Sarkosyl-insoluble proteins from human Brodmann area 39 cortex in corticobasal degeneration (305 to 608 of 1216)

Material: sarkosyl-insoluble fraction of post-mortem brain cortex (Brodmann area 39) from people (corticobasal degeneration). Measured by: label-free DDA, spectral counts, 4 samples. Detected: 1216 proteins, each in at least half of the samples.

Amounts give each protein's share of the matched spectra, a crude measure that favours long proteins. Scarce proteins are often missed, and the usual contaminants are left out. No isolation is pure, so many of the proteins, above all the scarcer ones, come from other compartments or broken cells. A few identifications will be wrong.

| rank | gene | description | share (%) | detected in |
| --- | --- | --- | --- | --- |
| 305 | PRDX3 | Thioredoxin-dependent peroxide reductase, mitochondrial | 0.071 | 4/4 |
| 306 | CP | Ceruloplasmin | 0.071 | 4/4 |
| 307 | YWHAQ | 14-3-3 protein theta | 0.071 | 4/4 |
| 308 | IMPA1 | Inositol monophosphatase 1 | 0.07 | 4/4 |
| 309 | CAMK2G | Calcium/calmodulin-dependent protein kinase type II subunit gamma | 0.07 | 4/4 |
| 310 | GYG1 | Glycogenin-1 | 0.07 | 4/4 |
| 311 | MAT2B | Methionine adenosyltransferase 2 subunit beta | 0.069 | 4/4 |
| 312 | CAND1 | Cullin-associated NEDD8-dissociated protein 1 | 0.069 | 4/4 |
| 313 | IDH1 | Isocitrate dehydrogenase [NADP] cytoplasmic | 0.068 | 4/4 |
| 314 | YWHAG | 14-3-3 protein gamma | 0.068 | 4/4 |
| 315 | ETFA | Electron transfer flavoprotein subunit alpha, mitochondrial | 0.067 | 4/4 |
| 316 | AHCYL1 | S-adenosylhomocysteine hydrolase-like protein 1 | 0.067 | 4/4 |
| 317 | PREP | Prolyl endopeptidase | 0.066 | 3/4 |
| 318 | STX1B | Syntaxin-1B | 0.066 | 4/4 |
| 319 | HAGH | Hydroxyacylglutathione hydrolase, mitochondrial | 0.065 | 4/4 |
| 320 | SEPTIN3 | Neuronal-specific septin-3 | 0.064 | 4/4 |
| 321 | ST13 | Hsc70-interacting protein | 0.064 | 4/4 |
| 322 | TAGLN | Transgelin | 0.064 | 4/4 |
| 323 | NRXN3 | Neurexin-3 | 0.064 | 4/4 |
| 324 | PNPO | Pyridoxine-5'-phosphate oxidase | 0.063 | 4/4 |
| 325 | ASRGL1 | Isoaspartyl peptidase/L-asparaginase | 0.063 | 4/4 |
| 326 | CKB | Creatine kinase B-type | 0.063 | 4/4 |
| 327 | SNAP25 | Synaptosomal-associated protein 25 | 0.063 | 4/4 |
| 328 | FABP3 | Fatty acid-binding protein, heart | 0.063 | 4/4 |
| 329 | PAFAH1B1 | Platelet-activating factor acetylhydrolase IB subunit beta | 0.063 | 4/4 |
| 330 | PGD | 6-phosphogluconate dehydrogenase, decarboxylating | 0.063 | 4/4 |
| 331 | GLO1 | Lactoylglutathione lyase | 0.063 | 4/4 |
| 332 | SEPTIN8 | Septin-8 | 0.063 | 4/4 |
| 333 | GPM6A | Neuronal membrane glycoprotein M6-a | 0.063 | 4/4 |
| 334 | AMPD2 | AMP deaminase 2 | 0.063 | 4/4 |
| 335 | EEF1A1 | Elongation factor 1-alpha 1 | 0.062 | 4/4 |
| 336 | ADH5 | Alcohol dehydrogenase class-3 | 0.062 | 4/4 |
| 337 | CDC42 | Cell division control protein 42 homolog | 0.061 | 4/4 |
| 338 | LAMB2 | Laminin subunit beta-2 | 0.061 | 4/4 |
| 339 | PGM2L1 | Glucose 1,6-bisphosphate synthase | 0.06 | 4/4 |
| 340 | ARPC2 | Actin-related protein 2/3 complex subunit 2 | 0.06 | 4/4 |
| 341 | DLST | Dihydrolipoyllysine-residue succinyltransferase component of 2-oxoglutarate dehydrogenase complex, mitochondrial | 0.06 | 4/4 |
| 342 | AP2M1 | AP-2 complex subunit mu | 0.06 | 4/4 |
| 343 | NCAM2 | Neural cell adhesion molecule 2 | 0.06 | 4/4 |
| 344 | RAB5B | Ras-related protein Rab-5B | 0.059 | 4/4 |
| 345 | EZR | Ezrin | 0.059 | 4/4 |
| 346 | EPB41L3 | Band 4.1-like protein 3 | 0.059 | 4/4 |
| 347 | NEFL | Neurofilament light polypeptide | 0.058 | 4/4 |
| 348 | PNP | Purine nucleoside phosphorylase | 0.058 | 4/4 |
| 349 | UGP2 | UTP--glucose-1-phosphate uridylyltransferase | 0.057 | 4/4 |
| 350 | NME2 | Nucleoside diphosphate kinase B | 0.057 | 4/4 |
| 351 | CAP1 | Adenylyl cyclase-associated protein 1 | 0.057 | 4/4 |
| 352 | SARS1 | Serine--tRNA ligase, cytoplasmic | 0.057 | 4/4 |
| 353 | EFHD2 | EF-hand domain-containing protein D2 | 0.057 | 4/4 |
| 354 | ANK2 | Ankyrin-2 | 0.057 | 4/4 |
| 355 | PFN1 | Profilin-1 | 0.056 | 4/4 |
| 356 | SERPINA3 | Alpha-1-antichymotrypsin | 0.055 | 4/4 |
| 357 | ATP5F1A | ATP synthase F(1) complex subunit alpha, mitochondrial | 0.055 | 4/4 |
| 358 | CD9 | CD9 antigen | 0.054 | 4/4 |
| 359 | PRDX5 | Peroxiredoxin-5, mitochondrial | 0.054 | 4/4 |
| 360 | DPP6 | A-type potassium channel modulatory protein DPP6 | 0.054 | 4/4 |
| 361 | DBI | Acyl-CoA-binding protein | 0.054 | 4/4 |
| 362 | GLOD4 | Glyoxalase domain-containing protein 4 | 0.054 | 4/4 |
| 363 | SRI | Sorcin | 0.054 | 4/4 |
| 364 | GNPDA2 | Glucosamine-6-phosphate deaminase 2 | 0.054 | 4/4 |
| 365 | BCAS1 | Breast carcinoma-amplified sequence 1 | 0.054 | 4/4 |
| 366 | SIRT2 | NAD-dependent protein deacetylase sirtuin-2 | 0.054 | 4/4 |
| 367 | S100A9 | Protein S100-A9 | 0.053 | 4/4 |
| 368 | ARPC1A | Actin-related protein 2/3 complex subunit 1A | 0.053 | 4/4 |
| 369 | KRAS | GTPase KRas | 0.053 | 4/4 |
| 370 | TPPP3 | Tubulin polymerization-promoting protein family member 3 | 0.052 | 4/4 |
| 371 | NDRG2 | Protein NDRG2 | 0.052 | 4/4 |
| 372 | ACADVL | Very long-chain specific acyl-CoA dehydrogenase, mitochondrial | 0.052 | 4/4 |
| 373 | ARHGDIA | Rho GDP-dissociation inhibitor 1 | 0.052 | 4/4 |
| 374 | SNCB | Beta-synuclein | 0.052 | 4/4 |
| 375 | NCKAP1 | Nck-associated protein 1 | 0.051 | 4/4 |
| 376 | HNRNPK | Heterogeneous nuclear ribonucleoprotein K | 0.051 | 4/4 |
| 377 | NPEPL1 | Probable aminopeptidase NPEPL1 | 0.051 | 4/4 |
| 378 | PALM | Paralemmin-1 | 0.05 | 4/4 |
| 379 | EEF2 | Elongation factor 2 | 0.05 | 4/4 |
| 380 | GNG2 | Guanine nucleotide-binding protein G(I)/G(S)/G(O) subunit gamma-2 | 0.049 | 4/4 |
| 381 | RAB10 | Ras-related protein Rab-10 | 0.049 | 4/4 |
| 382 | GNAI2 | Guanine nucleotide-binding protein G(i) subunit alpha-2 | 0.049 | 4/4 |
| 383 | RAN | GTP-binding nuclear protein Ran | 0.049 | 4/4 |
| 384 | LGALS1 | Galectin-1 | 0.049 | 4/4 |
| 385 | PIP4K2A | Phosphatidylinositol 5-phosphate 4-kinase type-2 alpha | 0.049 | 4/4 |
| 386 | AP2A2 | AP-2 complex subunit alpha-2 | 0.049 | 4/4 |
| 387 | ATP2B1 | Plasma membrane calcium-transporting ATPase 1 | 0.048 | 4/4 |
| 388 | VIM | Vimentin | 0.048 | 4/4 |
| 389 | YWHAB | 14-3-3 protein beta/alpha | 0.048 | 4/4 |
| 390 | CAPZB | F-actin-capping protein subunit beta | 0.048 | 4/4 |
| 391 | F13A1 | Coagulation factor XIII A chain | 0.048 | 4/4 |
| 392 | GPX4 | Phospholipid hydroperoxide glutathione peroxidase GPX4 | 0.048 | 4/4 |
| 393 | ANXA2 | Annexin A2 | 0.048 | 4/4 |
| 394 | CSRP1 | Cysteine and glycine-rich protein 1 | 0.048 | 4/4 |
| 395 | TXN | Thioredoxin | 0.048 | 4/4 |
| 396 | EEF1G | Elongation factor 1-gamma | 0.047 | 3/4 |
| 397 | CA4 | Carbonic anhydrase 4 | 0.047 | 4/4 |
| 398 | DIP2B | Disco-interacting protein 2 homolog B | 0.047 | 4/4 |
| 399 | ARPC4 | Actin-related protein 2/3 complex subunit 4 | 0.047 | 4/4 |
| 400 | KBTBD11 | Kelch repeat and BTB domain-containing protein 11 | 0.046 | 4/4 |
| 401 | ANXA11 | Annexin A11 | 0.045 | 4/4 |
| 402 | EPHX1 | Epoxide hydrolase 1 | 0.045 | 4/4 |
| 403 | BDH2 | Dehydrogenase/reductase SDR family member 6 | 0.045 | 4/4 |
| 404 | GAA | Lysosomal alpha-glucosidase | 0.044 | 4/4 |
| 405 | NT5E | 5'-nucleotidase | 0.044 | 4/4 |
| 406 | HINT1 | Adenosine 5'-monophosphoramidase HINT1 | 0.044 | 4/4 |
| 407 | PSMB9 | Proteasome subunit beta type-9 | 0.044 | 4/4 |
| 408 | NAXE | NAD(P)H-hydrate epimerase | 0.043 | 4/4 |
| 409 | ATP6V1E1 | V-type proton ATPase subunit E 1 | 0.043 | 4/4 |
| 410 | TARS1 | Threonine--tRNA ligase 1, cytoplasmic | 0.043 | 4/4 |
| 411 | LAMA2 | Laminin subunit alpha-2 | 0.043 | 4/4 |
| 412 | CADM3 | Cell adhesion molecule 3 | 0.043 | 4/4 |
| 413 | G6PD | Glucose-6-phosphate 1-dehydrogenase | 0.043 | 4/4 |
| 414 | ISYNA1 | Inositol-3-phosphate synthase 1 | 0.043 | 4/4 |
| 415 | LTA4H | Leukotriene A-4 hydrolase | 0.043 | 4/4 |
| 416 | RAB35 | Ras-related protein Rab-35 | 0.043 | 4/4 |
| 417 | FABP5 | Fatty acid-binding protein 5 | 0.042 | 4/4 |
| 418 | GPX1 | Glutathione peroxidase 1 | 0.042 | 4/4 |
| 419 | GNAI1 | Guanine nucleotide-binding protein G(i) subunit alpha-1 | 0.041 | 4/4 |
| 420 | PMP2 | Myelin P2 protein | 0.041 | 4/4 |
| 421 | S100A13 | Protein S100-A13 | 0.041 | 4/4 |
| 422 | ADD2 | Beta-adducin | 0.041 | 4/4 |
| 423 | PAFAH1B2 | Platelet-activating factor acetylhydrolase IB subunit alpha2 | 0.041 | 3/4 |
| 424 | S100B | Protein S100-B | 0.041 | 4/4 |
| 425 | OGDH | 2-oxoglutarate dehydrogenase complex component E1 | 0.041 | 4/4 |
| 426 | UBE2V1 | Ubiquitin-conjugating enzyme E2 variant 1 | 0.04 | 4/4 |
| 427 | VWF | von Willebrand factor | 0.04 | 3/4 |
| 428 | NPTX1 | Neuronal pentraxin-1 | 0.04 | 4/4 |
| 429 | CPNE5 | Copine-5 | 0.04 | 4/4 |
| 430 | PHYHIPL | Phytanoyl-CoA hydroxylase-interacting protein-like | 0.04 | 3/4 |
| 431 | GNAS | Guanine nucleotide-binding protein G(s) subunit alpha isoforms short | 0.04 | 4/4 |
| 432 | DPP7 | Dipeptidyl peptidase 2 | 0.039 | 4/4 |
| 433 | QPRT | Nicotinate-nucleotide pyrophosphorylase [carboxylating] | 0.039 | 4/4 |
| 434 | YWHAH | 14-3-3 protein eta | 0.039 | 3/4 |
| 435 | IGSF21 | Immunoglobulin superfamily member 21 | 0.039 | 3/4 |
| 436 | APP | Amyloid-beta precursor protein | 0.039 | 4/4 |
| 437 | LAMC1 | Laminin subunit gamma-1 | 0.039 | 3/4 |
| 438 | MAG | Myelin-associated glycoprotein | 0.039 | 4/4 |
| 439 | PPP5C | Serine/threonine-protein phosphatase 5 | 0.038 | 4/4 |
| 440 | ATP6V1C1 | V-type proton ATPase subunit C 1 | 0.038 | 4/4 |
| 441 | NQO2 | Ribosyldihydronicotinamide dehydrogenase [quinone] | 0.038 | 4/4 |
| 442 | STX1A | Syntaxin-1A | 0.037 | 4/4 |
| 443 | SNRPB | Small nuclear ribonucleoprotein-associated proteins B and B' | 0.037 | 4/4 |
| 444 | ACTR2 | Actin-related protein 2 | 0.037 | 4/4 |
| 445 | C1QC | Complement C1q subcomponent subunit C | 0.037 | 4/4 |
| 446 | CAPZA2 | F-actin-capping protein subunit alpha-2 | 0.036 | 4/4 |
| 447 | GSTM2 | Glutathione S-transferase Mu 2 | 0.036 | 4/4 |
| 448 | RIDA | 2-iminobutanoate/2-iminopropanoate deaminase | 0.036 | 4/4 |
| 449 | RAB6B | Ras-related protein Rab-6B | 0.036 | 4/4 |
| 450 | TPP1 | Tripeptidyl-peptidase 1 | 0.036 | 4/4 |
| 451 | PDXP | Chronophin | 0.036 | 4/4 |
| 452 | SEPTIN9 | Septin-9 | 0.035 | 4/4 |
| 453 | GNG7 | Guanine nucleotide-binding protein G(I)/G(S)/G(O) subunit gamma-7 | 0.035 | 4/4 |
| 454 | PCSK1N | ProSAAS | 0.035 | 4/4 |
| 455 | CYRIB | CYFIP-related Rac1 interactor B | 0.035 | 4/4 |
| 456 | NCALD | Neurocalcin-delta | 0.035 | 4/4 |
| 457 | CORO1A | Coronin-1A | 0.035 | 3/4 |
| 458 | ACYP2 | Acylphosphatase-2 | 0.035 | 4/4 |
| 459 | PRPSAP2 | Phosphoribosyl pyrophosphate synthase-associated protein 2 | 0.035 | 4/4 |
| 460 | EEA1 | Early endosome antigen 1 | 0.034 | 4/4 |
| 461 | HNRNPD | Heterogeneous nuclear ribonucleoprotein D0 | 0.034 | 4/4 |
| 462 | EPB41L2 | Band 4.1-like protein 2 | 0.034 | 4/4 |
| 463 | NIPSNAP3B | Protein NipSnap homolog 3B | 0.034 | 4/4 |
| 464 | HSP90AB1 | Heat shock protein HSP 90-beta | 0.034 | 3/4 |
| 465 | HEXB | Beta-hexosaminidase subunit beta | 0.034 | 4/4 |
| 466 | ACADS | Short-chain specific acyl-CoA dehydrogenase, mitochondrial | 0.034 | 4/4 |
| 467 | WDR77 | Methylosome protein WDR77 | 0.034 | 4/4 |
| 468 | EPDR1 | Mammalian ependymin-related protein 1 | 0.034 | 4/4 |
| 469 | LASP1 | LIM and SH3 domain protein 1 | 0.034 | 4/4 |
| 470 | HMGB1 | High mobility group protein B1 | 0.033 | 4/4 |
| 471 | PRPS1 | Ribose-phosphate pyrophosphokinase 1 | 0.033 | 4/4 |
| 472 | ACTR3 | Actin-related protein 3 | 0.033 | 4/4 |
| 473 | STOM | Stomatin | 0.033 | 4/4 |
| 474 | PRNP | Major prion protein | 0.033 | 4/4 |
| 475 | TPM3 | Tropomyosin alpha-3 chain | 0.033 | 4/4 |
| 476 | PEA15 | Astrocytic phosphoprotein PEA-15 | 0.032 | 3/4 |
| 477 | RALA | Ras-related protein Ral-A | 0.032 | 4/4 |
| 478 | TXNL1 | Thioredoxin-like protein 1 | 0.032 | 4/4 |
| 479 | PPP1R7 | Protein phosphatase 1 regulatory subunit 7 | 0.032 | 4/4 |
| 480 | CARS1 | Cysteine--tRNA ligase, cytoplasmic | 0.032 | 4/4 |
| 481 | S100A8 | Protein S100-A8 | 0.032 | 4/4 |
| 482 | CRYL1 | Lambda-crystallin homolog | 0.032 | 4/4 |
| 483 | CRYAB | Alpha-crystallin B chain | 0.032 | 4/4 |
| 484 | AKAP12 | A-kinase anchor protein 12 | 0.031 | 4/4 |
| 485 | NEFH | Neurofilament heavy polypeptide | 0.031 | 3/4 |
| 486 | ECHS1 | Enoyl-CoA hydratase, mitochondrial | 0.031 | 4/4 |
| 487 | GSTM3 | Glutathione S-transferase Mu 3 | 0.031 | 4/4 |
| 488 | CCT8 | T-complex protein 1 subunit theta | 0.031 | 4/4 |
| 489 | TUBB4A | Tubulin beta-4A chain | 0.031 | 4/4 |
| 490 | RTN1 | Reticulon-1 | 0.031 | 4/4 |
| 491 | ATIC | Bifunctional purine biosynthesis protein ATIC | 0.031 | 3/4 |
| 492 | BSN | Protein bassoon | 0.031 | 4/4 |
| 493 | SNRNP70 | U1 small nuclear ribonucleoprotein 70 kDa | 0.03 | 4/4 |
| 494 | BLVRB | Flavin reductase (NADPH) | 0.03 | 4/4 |
| 495 | NCDN | Neurochondrin | 0.03 | 3/4 |
| 496 | P4HB | Protein disulfide-isomerase | 0.03 | 4/4 |
| 497 | H4C1 | Histone H4 | 0.03 | 4/4 |
| 498 | SH3BGRL | Adapter SH3BGRL | 0.03 | 4/4 |
| 499 | MARCKSL1 | MARCKS-related protein | 0.03 | 4/4 |
| 500 | SNRPD1 | Small nuclear ribonucleoprotein Sm D1 | 0.03 | 4/4 |
| 501 | PTGR1 | Prostaglandin reductase 1 | 0.03 | 3/4 |
| 502 | COL14A1 | Collagen alpha-1(XIV) chain | 0.03 | 3/4 |
| 503 | CD47 | Leukocyte surface antigen CD47 | 0.03 | 4/4 |
| 504 | PPM1H | Protein phosphatase 1H | 0.03 | 4/4 |
| 505 | C1QB | Complement C1q subcomponent subunit B | 0.03 | 4/4 |
| 506 | RAB6A | Ras-related protein Rab-6A | 0.03 | 4/4 |
| 507 | MOG | Myelin-oligodendrocyte glycoprotein | 0.03 | 4/4 |
| 508 | PRDX4 | Peroxiredoxin-4 | 0.03 | 4/4 |
| 509 | RAB21 | Ras-related protein Rab-21 | 0.03 | 4/4 |
| 510 | KHSRP | Far upstream element-binding protein 2 | 0.03 | 4/4 |
| 511 | SLC44A1 | Choline transporter-like protein 1 | 0.03 | 4/4 |
| 512 | WARS1 | Tryptophan--tRNA ligase, cytoplasmic | 0.029 | 4/4 |
| 513 | CSTB | Cystatin-B | 0.029 | 4/4 |
| 514 | GRB2 | Growth factor receptor-bound protein 2 | 0.029 | 4/4 |
| 515 | GMFB | Glia maturation factor beta | 0.029 | 4/4 |
| 516 | MAPRE3 | Microtubule-associated protein RP/EB family member 3 | 0.029 | 3/4 |
| 517 | PABPC1 | Polyadenylate-binding protein 1 | 0.028 | 4/4 |
| 518 | LANCL2 | LanC-like protein 2 | 0.028 | 4/4 |
| 519 | SLC1A2 | Excitatory amino acid transporter 2 | 0.028 | 4/4 |
| 520 | CRAT | Carnitine O-acetyltransferase | 0.028 | 3/4 |
| 521 | PLD3 | 5'-3' exonuclease PLD3 | 0.028 | 4/4 |
| 522 | VAMP2 | Vesicle-associated membrane protein 2 | 0.027 | 4/4 |
| 523 | ASAH1 | Acid ceramidase | 0.027 | 4/4 |
| 524 | CST3 | Cystatin-C | 0.027 | 4/4 |
| 525 | FASN | Fatty acid synthase | 0.027 | 3/4 |
| 526 | ATP6V1D | V-type proton ATPase subunit D | 0.027 | 4/4 |
| 527 | ORM1 | Alpha-1-acid glycoprotein 1 | 0.027 | 4/4 |
| 528 | SNRPD2 | Small nuclear ribonucleoprotein Sm D2 | 0.027 | 4/4 |
| 529 | THOP1 | Thimet oligopeptidase | 0.027 | 4/4 |
| 530 | GMDS | GDP-mannose 4,6 dehydratase | 0.027 | 4/4 |
| 531 | IDH3A | Isocitrate dehydrogenase [NAD] subunit alpha, mitochondrial | 0.027 | 4/4 |
| 532 | CDH13 | Cadherin-13 | 0.027 | 4/4 |
| 533 | CLTA | Clathrin light chain A | 0.027 | 4/4 |
| 534 | SKP1 | S-phase kinase-associated protein 1 | 0.027 | 4/4 |
| 535 | ATP6V1H | V-type proton ATPase subunit H | 0.027 | 4/4 |
| 536 | MIF | Macrophage migration inhibitory factor | 0.026 | 3/4 |
| 537 | SSBP1 | Single-stranded DNA-binding protein, mitochondrial | 0.026 | 4/4 |
| 538 | GNG12 | Guanine nucleotide-binding protein G(I)/G(S)/G(O) subunit gamma-12 | 0.026 | 4/4 |
| 539 | NRGN | Neurogranin | 0.026 | 4/4 |
| 540 | TXNRD1 | Thioredoxin reductase 1, cytoplasmic | 0.025 | 3/4 |
| 541 | GPD1L | Glycerol-3-phosphate dehydrogenase 1-like protein | 0.025 | 3/4 |
| 542 | FAHD2A | Oxaloacetate tautomerase FAHD2A, mitochondrial | 0.025 | 4/4 |
| 543 | HPX | Hemopexin | 0.025 | 4/4 |
| 544 | HIBADH | 3-hydroxyisobutyrate dehydrogenase, mitochondrial | 0.025 | 4/4 |
| 545 | CACNA2D3 | Voltage-dependent calcium channel subunit alpha-2/delta-3 | 0.025 | 3/4 |
| 546 | SNRPD3 | Small nuclear ribonucleoprotein Sm D3 | 0.025 | 4/4 |
| 547 | NPM1 | Nucleophosmin | 0.025 | 4/4 |
| 548 | NARS1 | Asparagine--tRNA ligase, cytoplasmic | 0.025 | 3/4 |
| 549 | RAP1B | Ras-related protein Rap-1b | 0.025 | 4/4 |
| 550 | FAH | Fumarylacetoacetase | 0.025 | 4/4 |
| 551 | JCHAIN | Immunoglobulin J chain | 0.024 | 4/4 |
| 552 | CFL2 | Cofilin-2 | 0.024 | 4/4 |
| 553 | PFN2 | Profilin-2 | 0.024 | 4/4 |
| 554 | TKFC | Triokinase/FMN cyclase | 0.024 | 4/4 |
| 555 | GARS1 | Glycine--tRNA ligase | 0.024 | 4/4 |
| 556 | GPM6B | Neuronal membrane glycoprotein M6-b | 0.024 | 4/4 |
| 557 | KCTD12 | BTB/POZ domain-containing protein KCTD12 | 0.024 | 4/4 |
| 558 | TPP2 | Tripeptidyl-peptidase 2 | 0.024 | 4/4 |
| 559 | RO60 | RNA-binding protein RO60 | 0.024 | 4/4 |
| 560 | ANXA1 | Annexin A1 | 0.024 | 4/4 |
| 561 | EEF1A2 | Elongation factor 1-alpha 2 | 0.024 | 3/4 |
| 562 | APOD | Apolipoprotein D | 0.024 | 4/4 |
| 563 | PLS3 | Plastin-3 | 0.024 | 4/4 |
| 564 | DDT | D-dopachrome decarboxylase | 0.024 | 4/4 |
| 565 | PPP2CB | Serine/threonine-protein phosphatase 2A catalytic subunit beta isoform | 0.024 | 4/4 |
| 566 | GNB2 | Guanine nucleotide-binding protein G(I)/G(S)/G(T) subunit beta-2 | 0.024 | 4/4 |
| 567 | PRKAR2A | cAMP-dependent protein kinase type II-alpha regulatory subunit | 0.024 | 4/4 |
| 568 | MMUT | Methylmalonyl-CoA mutase, mitochondrial | 0.024 | 4/4 |
| 569 | FN3K | Fructosamine-3-kinase | 0.024 | 4/4 |
| 570 | CPLX1 | Complexin-1 | 0.023 | 4/4 |
| 571 | CRYZ | Quinone oxidoreductase | 0.023 | 4/4 |
| 572 | AK1 | Adenylate kinase isoenzyme 1 | 0.023 | 3/4 |
| 573 | NAPB | Beta-soluble NSF attachment protein | 0.023 | 4/4 |
| 574 | PCYT2 | Ethanolamine-phosphate cytidylyltransferase | 0.023 | 4/4 |
| 575 | CAPN1 | Calpain-1 catalytic subunit | 0.023 | 4/4 |
| 576 | PITHD1 | PITH domain-containing protein 1 | 0.023 | 4/4 |
| 577 | PPA2 | Inorganic pyrophosphatase 2, mitochondrial | 0.023 | 4/4 |
| 578 | TPM1 | Tropomyosin alpha-1 chain | 0.023 | 4/4 |
| 579 | PHGDH | D-3-phosphoglycerate dehydrogenase | 0.023 | 4/4 |
| 580 | UBE2N | Ubiquitin-conjugating enzyme E2 N | 0.023 | 4/4 |
| 581 | PPP2R1A | Serine/threonine-protein phosphatase 2A 65 kDa regulatory subunit A alpha isoform | 0.023 | 3/4 |
| 582 | PRRT2 | Proline-rich transmembrane protein 2 | 0.023 | 4/4 |
| 583 | SDHA | Succinate dehydrogenase [ubiquinone] flavoprotein subunit, mitochondrial | 0.022 | 4/4 |
| 584 | CNRIP1 | CB1 cannabinoid receptor-interacting protein 1 | 0.022 | 4/4 |
| 585 | ERMN | Ermin | 0.022 | 3/4 |
| 586 | RNH1 | Ribonuclease inhibitor | 0.022 | 4/4 |
| 587 | FABP7 | Fatty acid-binding protein, brain | 0.022 | 4/4 |
| 588 | ATP6V1G2 | V-type proton ATPase subunit G 2 | 0.022 | 4/4 |
| 589 | MAP1LC3B2 | Microtubule-associated protein 1 light chain 3 beta 2 | 0.022 | 4/4 |
| 590 | UBE2L3 | Ubiquitin-conjugating enzyme E2 L3 | 0.022 | 4/4 |
| 591 | RPSA | Small ribosomal subunit protein uS2 | 0.022 | 4/4 |
| 592 | PTPN11 | Tyrosine-protein phosphatase non-receptor type 11 | 0.022 | 4/4 |
| 593 | C4BPA | C4b-binding protein alpha chain | 0.022 | 3/4 |
| 594 | NQO1 | NAD(P)H dehydrogenase [quinone] 1 | 0.022 | 4/4 |
| 595 | NUDT3 | Diphosphoinositol polyphosphate phosphohydrolase 1 | 0.022 | 4/4 |
| 596 | HDHD2 | Haloacid dehalogenase-like hydrolase domain-containing protein 2 | 0.022 | 4/4 |
| 597 | P0DOX2 | Immunoglobulin alpha-2 heavy chain | 0.021 | 4/4 |
| 598 | CD82 | CD82 antigen | 0.021 | 4/4 |
| 599 | LGALS3 | Galectin-3 | 0.021 | 4/4 |
| 600 | EHD3 | EH domain-containing protein 3 | 0.021 | 4/4 |
| 601 | RDX | Radixin | 0.021 | 3/4 |
| 602 | IGKV3-20 | Immunoglobulin kappa variable 3-20 | 0.021 | 4/4 |
| 603 | UBE2V2 | Ubiquitin-conjugating enzyme E2 variant 2 | 0.021 | 4/4 |
| 604 | CCT6A | T-complex protein 1 subunit zeta | 0.021 | 4/4 |
| 605 | GNAQ | Guanine nucleotide-binding protein G(q) subunit alpha | 0.021 | 4/4 |
| 606 | PPP1CB | Serine/threonine-protein phosphatase PP1-beta catalytic subunit | 0.021 | 3/4 |
| 607 | TUBA4A | Tubulin alpha-4A chain | 0.021 | 4/4 |
| 608 | CCT3 | T-complex protein 1 subunit gamma | 0.021 | 4/4 |